== Disintegrin and metalloproteinase domain-containing protein 23 (Adam23) in Mus musculus ==

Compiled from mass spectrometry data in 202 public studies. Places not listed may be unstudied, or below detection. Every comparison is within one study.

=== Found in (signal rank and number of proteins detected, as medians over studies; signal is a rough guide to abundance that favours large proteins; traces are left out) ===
• liver endothelial cells [#450 of 4100 (1 study)]
• dentate gyrus [#480 of 3800 (2 studies, 370 to 590)]
• brainstem [#700 of 5000 (2 studies, 500 to 890)]
• cerebrospinal fluid [#440 of 1900 (5 studies, 220 to 1900)]
• thalamus [#760 of 5200 (2 studies, 740 to 770)]
• primary neurons [#1000 of 9200 (1 study)]
• frontal cortex [#940 of 5400 (2 studies, 840 to 1000)]
• ventral tegmental area [#740 of 3200 (1 study)]
• spinal cord [#780 of 3300 (5 studies, 640 to 1000)]
• corpus callosum [#990 of 5100 (2 studies, 700 to 1300)]
• brain [#1100 of 5000 (42 studies, middle half 880 to 1400)]
• motor cortex [#730 of 2100 (1 study)]
• calvarial osteoblasts [#1100 of 4800 (1 study)]
• cerebral cortex [#1100 of 4500 (15 studies, middle half 860 to 1300)]
• cerebellum [#1000 of 3600 (9 studies, middle half 920 to 1200)]
• hypothalamus [#1200 of 5000 (8 studies, middle half 1000 to 1200)]
• ventral mesencephalon [#710 of 1500 (1 study)]
• striatum [#1300 of 4900 (10 studies, middle half 930 to 1500)]
• Purkinje cells [#1000 of 2600 (1 study)]
• cultured hippocampal neurons [#1400 of 4400 (1 study)]
• hippocampus [#1400 of 4300 (40 studies, middle half 1100 to 1600)]
• olfactory bulb [#1500 of 5200 (2 studies, 1400 to 1600)]
• prefrontal cortex [#1600 of 5600 (4 studies, 1200 to 1900)]
• medial forebrain bundle [#810 of 1500 (1 study)]
• cortex [#1200 of 3400 (4 studies, 730 to 1800)]
• liver sinusoidal endothelial cells [#1800 of 6500 (1 study)]
• mixed forebrain culture [#1300 of 3300 (1 study)]
• caudate putamen [#860 of 1500 (1 study)]
• hippocampal neurons [#1900 of 7300 (2 studies, 1700 to 2100)]
• sciatic nerve [#2000 of 6700 (4 studies, 1600 to 2800)]
• hippocampal graft (Homo sapiens with Mus musculus) [#2200 of 7600 (1 study)]
• hippocampal CA pyramidal cell layer [#1600 of 3800 (1 study)]
• nucleus accumbens [#1100 of 1700 (4 studies, 820 to 1900)]
• circle of Willis [#1700 of 4000 (1 study)]
• medial prefrontal cortex [#1300 of 2400 (1 study)]
• midbrain [#2000 of 5100 (1 study)]
• dentate gyrus granule cell layer [#1900 of 3700 (1 study)]
• dorsal root ganglion [#2900 of 7900 (3 studies, 2000 to 3000)]
• forebrain [#2500 of 4700 (2 studies, 1100 to 3900)]
• cortical neurons [#3300 of 6900 (3 studies, 2500 to 4100)]
• kidney [#4700 of 11000 (1 study)]
• astrocytes [#3800 of 6200 (1 study)]
• liver [#4200 of 7600 (10 studies, middle half 3900 to 4500)]
• visceral adipose tissue [#4700 of 8700 (1 study)]
• subcutaneous adipose tissue [#4800 of 8700 (1 study)]
• brown adipose tissue [#5300 of 7900 (1 study)]

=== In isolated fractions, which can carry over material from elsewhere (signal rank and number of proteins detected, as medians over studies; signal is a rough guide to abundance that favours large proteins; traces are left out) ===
• brain and spinal cord, myelin [#120 of 4400 (1 study)]
• spinal cord, insoluble fraction [#260 of 3800 (1 study)]
• brain, myelin [#150 of 1000 (3 studies, 93 to 180)]
• forebrain, integral membranes [#250 of 1900 (1 study)]
• brain, membranes [#390 of 3900 (3 studies, 270 to 700)]
• brain, synaptic vesicles [#490 of 3100 (1 study)]
• striatum, synaptosomes [#840 of 7800 (1 study)]
• brain, extracellular vesicles [#360 of 1300 (3 studies, 210 to 460)]
• inferior colliculus, synaptosome-enriched P2 fraction [#700 of 4700 (1 study)]
• frontal cortex, synaptosomes [#540 of 2800 (1 study)]
• cerebral cortex, synaptoneurosomes [#990 of 8600 (1 study)]
• hippocampus, P2 membrane fraction [#590 of 2900 (1 study)]
• cerebral cortex, synaptosomes [#900 of 6400 (2 studies, 720 to 1100)]
• hippocampus, autophagic vesicles [#510 of 1800 (1 study)]
• hippocampus, synaptosomes [#850 of 4900 (4 studies, 700 to 1000)]
• striatum, synaptic membranes [#630 of 2700 (2 studies, 550 to 700)]
• synaptosomes [#690 of 3000 (1 study)]
• brain, synaptoneurosomes [#820 of 4300 (1 study)]
• hippocampus, synaptic membranes [#700 of 2900 (1 study)]
• prefrontal cortex, synaptic membranes [#730 of 3100 (1 study)]
• hippocampus, FACS-sorted mossy fiber synaptosomes [#660 of 2400 (1 study)]
• cerebellum, synaptic membranes [#890 of 3000 (1 study)]
• brain, mitochondria [#900 of 3100 (1 study)]
• cerebral cortex, cytosol [#1600 of 8200 (1 study)]
• cortical neuron neurites, neurites [#1200 of 4500 (1 study)]

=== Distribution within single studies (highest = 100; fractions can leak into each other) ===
• brain 100, liver 24, kidney 17
• brain 100, liver 23, kidney 16
• brain 100, liver 5, spleen 4, subcutaneous white adipose tissue 4, down to gonadal adipose tissue 3
• dorsal spinal cord 100, sciatic nerve 34, dorsal root ganglion 13
• tectum 100, striatum 78, frontal cortex 71, cerebellum 63, down to olfactory bulb 34

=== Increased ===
• brain of mice; aged vs postnatal day 25: 2.2-fold (n=3)
• brain of C57BL/6J mice; 4 weeks vs 1 week of age: 3.6-fold (n=9)
• liver of male C57BL/6 mice; NPLC0393 vs no NPLC0393, both with CCl4: 1.3-fold (n=3)
• liver of mice; high-fat diet vs normal chow diet: 1.9-fold (n=8)

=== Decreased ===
• cerebellum of adult mice; insulin glargine vs vehicle, in Atm knockout: 1.7-fold (n=3)
• corpus callosum of mice; lysolecithin lesion at 14 dpi vs no injection: 1.6-fold (n=5)
• livers of adult female mice after 24 h fasting; hepatocyte Tsc1 knockout with RagA GTP vs wild type: 1.4-fold (n=4)
• allograft tumors of mouse melanoma cells grown in C57BL/6 mice; Ndufs4 knockout vs non-targeting control: 2-fold (n=4)

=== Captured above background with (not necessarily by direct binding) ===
• biotin-labeled proteins enriched from mouse cerebellum after in vivo photo-proximity labeling with GRID2 nanobody Nb381-DBF and labeling reagent 2; light irradiation (100 mA) vs no light: 2.2-fold (n=2)
• biotin-labeled proteins enriched from mouse cerebellum after in vivo photo-proximity labeling with GRID2 nanobody Nb381-DBF and labeling reagent 3 (Hyd-PEG4-dBt); light irradiation (100 mA) vs no light: 2.4-fold (n=2)
• primary hippocampal neurons from wild-type neonatal mice cultured to DIV12, biotinylated by antibody-guided proximity labeling; anti-IgLON5 antibody-induced IgLON5 cluster proximity labeling vs control IgG labeling: 3.9-fold (n=4)

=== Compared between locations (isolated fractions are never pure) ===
• Mus musculus; isolated brain endothelial cells vs full brain tissue: 110-fold lower (n=4)
• Mus musculus; dorsal spinal cord vs dorsal root ganglia: 7.5-fold higher (n=6)
• Mus musculus; kidney vs brain: 5.9-fold lower (n=2)
• Mus musculus; kidney vs brain: 6.5-fold lower (n=2)
• Mus musculus; liver vs brain: 4.2-fold lower (n=2)
• Mus musculus; liver vs brain: 4.3-fold lower (n=2)